## Caenorhabditis elegans bas-1 (Biogenic Amine Synthesis related) [H2KYG4]

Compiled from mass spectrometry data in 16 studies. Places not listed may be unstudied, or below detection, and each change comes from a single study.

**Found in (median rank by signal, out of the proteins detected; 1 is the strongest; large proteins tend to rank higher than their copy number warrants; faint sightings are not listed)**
young adult [no. 1800 of 5200 (2 studies, 1500 to 2100)]
whole body [no. 2400 of 5100 (4 studies, 2100 to 2900)]
whole animal [no. 2400 of 4700 (4 studies, 1400 to 2400)]
larva [no. 2100 of 3300 (1 study)]
dauer larva [no. 2200 of 3100 (1 study)]
whole organism [no. 3100 of 5100 (3 studies, 2100 to 3100)]

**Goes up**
adult day 5 vs adult day 1, in single whole adult Caenorhabditis elegans worms: 1.6× (n=11)
daf-2(e1370) vs wild type, both at day 15 of adulthood, in whole adult C. elegans worms: 2.6× (n=4)

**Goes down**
adult day 10 vs adult day 5, in single whole adult Caenorhabditis elegans worms: 1.8× (n=10)
day 6 vs day 0, wild type, in insoluble protein aggregates from Caenorhabditis elegans: 4.1× (n=3)
ufd-3 mutant vs wild type, in whole Caenorhabditis elegans worms: 1.7× (n=3)
day 15 vs day 1 of adulthood, wild type, in whole adult C. elegans worms: 3.8× (n=4)
adult day 12 vs adult day 2, both control RNAi, in whole adult Caenorhabditis elegans worms fed E. coli HT115: 1.6× (n=5)